Metabolite changes in whole Caenorhabditis elegans after 4 hours of fasting

Whole C. elegans worms deprived of food for 4 hours were compared with worms fed ad libitum, using capillary electrophoresis and liquid chromatography mass spectrometry of polar metabolites and free fatty acids. The study asks how worms sense short-term nutrient scarcity: protein kinase A-driven lipolysis supplies free fatty acids and holds back AMP-activated protein kinase, delaying autophagy.

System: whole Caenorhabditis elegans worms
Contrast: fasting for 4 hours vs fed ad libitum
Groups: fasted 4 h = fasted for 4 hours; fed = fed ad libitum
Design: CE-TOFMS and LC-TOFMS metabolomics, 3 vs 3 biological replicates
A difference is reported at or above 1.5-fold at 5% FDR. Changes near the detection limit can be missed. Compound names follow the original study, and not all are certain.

Of 239 compounds tested, 40 were higher and 53 lower in “fasted 4 h” than in “fed”.

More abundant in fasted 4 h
N-Acetylglucosamine 1-phosphate: 7.9×, 3/3 agree, q=0.0002; Inosine: 4.4×, 3/3 agree, q=0.0004; Adenosine: 4×, 3/3 agree, q=0.0001; N-Acetylputrescine: 3.9×, 3/3 agree, q=2e-06; Cystine: 3.8×, 3/3 agree, q=0.003; N-Methylarginine: 3.2×, 3/3 agree, q=3e-05; ADMA: 2.9×, 3/3 agree, q=3e-05; NAE 18:2: 2.9×, 3/3 agree, q=0.0002; Thiamine: 2.8×, 3/3 agree, q=0.0002; Cytidine: 2.7×, 3/3 agree, q=7e-05; 1-Methyladenosine: 2.7×, 3/3 agree, q=0.0005; Hypoxanthine: 2.5×, 3/3 agree, q=0.0006; O-Phosphoserine: 2.5×, 3/3 agree, q=0.0009; Adenine: 2.4×, 3/3 agree, q=0.001; FA 20:2: 2.3×, 3/3 agree, q=5e-05; CAR 16:0: 2.2×, 3/3 agree, q=0.0006; EPA: 2.2×, 3/3 agree, q=7e-06; Carnitine: 2.2×, 3/3 agree, q=3e-05; Thr-Asp: 2.2×, 3/3 agree, q=0.001; Uridine: 2.1×, 3/3 agree, q=0.0005; Dihydrobiopterin: 2.1×, 3/3 agree, q=0.004; Aspartic acid: 2×, 3/3 agree, q=4e-05; Tricosanoic acid: 2×, 3/3 agree, q=0.002; 5-Hydroxytryptophan: 2×, 3/3 agree, q=0.0008; Gly-Gly: 1.9×, 3/3 agree, q=0.002; Sulfotyrosine: 1.8×, 3/3 agree, q=0.002.
FMN: 1.8×, 3/3 agree, q=0.0008; Gluconolactone: 1.8×, 3/3 agree, q=0.0005; O-Acetylcarnitine: 1.7×, 3/3 agree, q=0.0006; SDMA: 1.6×, 3/3 agree, q=0.004; 4-Guanidinobutyric acid: 1.6×, 2/2 agree, q=0.02; Arachidonic acid: 1.6×, 3/3 agree, q=0.01; Diosgenin: 1.6×, 3/3 agree, q=0.04; Nicotinic acid: 1.6×, 3/3 agree, q=0.0007; Pipecolic acid: 1.6×, 3/3 agree, q=0.006; Phosphorylcholine: 1.5×, 3/3 agree, q=0.0003; Glucose 1-phosphate: 1.5×, 3/3 agree, q=0.004; Cysteine-glutathione disulfide: 1.5×, 3/3 agree, q=0.005; 3',5'-ADP: 1.5×, 3/3 agree, q=0.02.

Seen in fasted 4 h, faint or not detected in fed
Benzoic acid: 3/3 replicates.

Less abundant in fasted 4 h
3-Aminoisobutyric acid: 29×, 3/3 agree, q=9e-08; Kynurenine: 9.2×, 3/3 agree, q=4e-07; 3-Hydroxybutyric acid: 7.3×, 3/3 agree, q=2e-07; Glutaric acid: 6.4×, 3/3 agree, q=2e-06; 5-Hydroxylysine: 4.6×, 3/3 agree, q=3e-06; ATP: 4.5×, 3/3 agree, q=0.0001; CAR 4:0: 4.1×, 3/3 agree, q=0.0001; Homovanillic acid: 3.7×, 3/3 agree, q=2e-05; N6-Acetyllysine: 3.7×, 3/3 agree, q=3e-06.
CTP: 3.6×, 3/3 agree, q=0.0002; Tyramine: 3.4×, 3/3 agree, q=0.002; 3-Hydroxypropionic acid: 3.4×, 3/3 agree, q=1e-05; Valine: 3.3×, 3/3 agree, q=4e-07; GTP: 3.2×, 3/3 agree, q=3e-06; Agmatine: 3.1×, 3/3 agree, q=0.0005; UTP: 3.1×, 3/3 agree, q=0.0002; Leucine: 3×, 3/3 agree, q=1e-06; beta-Alanine: 3×, 3/3 agree, q=3e-06.
Isoleucine: 2.9×, 3/3 agree, q=1e-06; S-Adenosylmethionine: 2.8×, 3/3 agree, q=2e-05; S-Adenosylhomocysteine: 2.7×, 3/3 agree, q=3e-05; Hypotaurine: 2.7×, 3/3 agree, q=2e-05; Threonine: 2.6×, 3/3 agree, q=1e-06; Cadaverine: 2.5×, 3/3 agree, q=0.0005; Uric acid: 2.2×, 3/3 agree, q=7e-06; GDP: 2.2×, 3/3 agree, q=7e-06; Ornithine: 2.2×, 3/3 agree, q=1e-05.
Ophthalmic acid: 2.2×, 3/3 agree, q=2e-05; Formiminoglutamic acid: 2.2×, 3/3 agree, q=0.0006; Guanine: 2.1×, 3/3 agree, q=0.0008; Tyrosine: 2.1×, 3/3 agree, q=2e-05; Urea: 2×, 3/3 agree, q=1e-05; Urocanic acid: 2×, 3/3 agree, q=0.008; CAR 5:0: 2×, 3/3 agree, q=0.0004; Deoxyguanosine: 1.9×, 3/3 agree, q=0.0007; NAD+: 1.9×, 3/3 agree, q=0.001.
Hydroxyproline: 1.8×, 3/3 agree, q=0.0008; Methionine: 1.8×, 3/3 agree, q=0.0009; Methionine sulfoxide: 1.8×, 3/3 agree, q=0.007; Cysteine: 1.7×, 3/3 agree, q=0.02; ADP: 1.6×, 3/3 agree, q=0.001; Tryptophan: 1.6×, 3/3 agree, q=7e-05; CDP: 1.6×, 3/3 agree, q=0.006; NMN: 1.6×, 3/3 agree, q=0.003; Proline: 1.6×, 3/3 agree, q=2e-05.
3-Hydroxyisovaleric acid: 1.5×, 3/3 agree, q=0.01; Homocysteinesulfinic acid: 1.5×, 3/3 agree, q=0.03; N-Acetylalanine: 1.5×, 3/3 agree, q=0.04.

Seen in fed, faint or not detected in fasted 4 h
Propionic acid: 3/3 replicates; 2-Hydroxybutyric acid: 3/3 replicates; 2-Hydroxy-4-methylvaleric acid: 3/3 replicates; allo-Threonine: 3/3 replicates; N-Carbamoylaspartic acid: 3/3 replicates.

Nucleoside triphosphates (ATP, GTP, CTP, UTP) drop roughly three- to four-and-a-half-fold while their breakdown products inosine, adenosine, hypoxanthine and adenine rise, which points to energy stress. The branched-chain amino acids valine, leucine and isoleucine and the methionine-cycle metabolites S-adenosylmethionine and S-adenosylhomocysteine all fall, whereas carnitine and palmitoylcarnitine increase, consistent with a shift toward fatty acid oxidation. Fed worms carry bacteria in the gut, so some differences may reflect the loss of food from the intestine.